# Leaf proteome of the Arabidopsis thaliana deg1 mutant compared with wild type under normal light

Leaves of 5-week-old Col-0 plants lacking the thylakoid lumen protease Deg1 were compared with wild-type leaves, both grown at normal light (about 75 µmol photons m⁻² s⁻¹) in short days. Deg1 is a lumenal serine protease implicated in photosystem II repair and, in this study, in controlling levels of the quenching proteins VDE (NPQ1) and PsbS (NPQ4).

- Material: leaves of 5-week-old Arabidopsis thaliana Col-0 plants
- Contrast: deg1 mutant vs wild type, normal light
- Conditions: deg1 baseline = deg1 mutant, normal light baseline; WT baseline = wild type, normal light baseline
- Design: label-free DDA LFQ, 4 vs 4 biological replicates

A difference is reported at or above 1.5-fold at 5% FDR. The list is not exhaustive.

Of 3039 proteins tested, 11 were higher and 6 lower in “deg1 baseline” than in “WT baseline”.

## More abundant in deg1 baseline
- DRT112 Plastocyanin major isoform, chloroplastic [P42699]; 4-fold, 4/4 agree
- BGAL1 Beta-galactosidase 1 [Q9SCW1]; 2.2-fold, 4/4 agree
- BXL1 Beta-D-xylosidase 1 [Q9FGY1]; 1.6-fold, 4/4 agree
- PDF1B Peptide deformylase 1B, chloroplastic/mitochondrial [Q9FUZ2]; 1.6-fold, 4/4 agree
- TL20.3 Thylakoid lumenal protein TL20.3, chloroplastic [Q8H1Q1]; 1.6-fold, 4/4 agree

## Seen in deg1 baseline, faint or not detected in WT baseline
- BGAL3 Beta-galactosidase 3 [Q9SCV9]; 4/4 replicates
- ATP6-2/ATP6-1 ATP synthase subunit a-2 [P92547]; 4/4 replicates
- GYRA DNA gyrase subunit A, chloroplastic/mitochondrial [Q9CAF6]; 4/4 replicates
- MSRB1 Peptide methionine sulfoxide reductase B1, chloroplastic [Q9C8M2]; 4/4 replicates
- At2g22400 Uncharacterized protein At2g22400 [AT2G22400]; 4/4 replicates
- TET8 Tetraspanin-8 [Q8S8Q6]; 4/4 replicates

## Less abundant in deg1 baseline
- CYOP Probable cytosolic oligopeptidase A [Q949P2]; 4.1-fold, 2/2 agree
- LLP Lectin-like protein [Q9LZF5]; 2.1-fold, 4/4 agree
- CAT3 Catalase-3 [Q42547]; 2-fold, 4/4 agree
- At5g47840 Adenylate kinase 2, chloroplastic [Q9FIJ7]; 2-fold, 4/4 agree
- AT5G08050; 1.7-fold, 4/4 agree
- CHLM Magnesium protoporphyrin IX methyltransferase, chloroplastic [Q9SW18]; 1.6-fold, 4/4 agree

Plastocyanin, a lumenal electron carrier, is about fourfold higher in the mutant; Deg1 has been reported to degrade plastocyanin in vitro, so this may reflect loss of its turnover. The shift is seen at every sampling time in deg1 plants and also in plants lacking Deg1, Deg5 and Deg8, but not in the deg58 double mutant.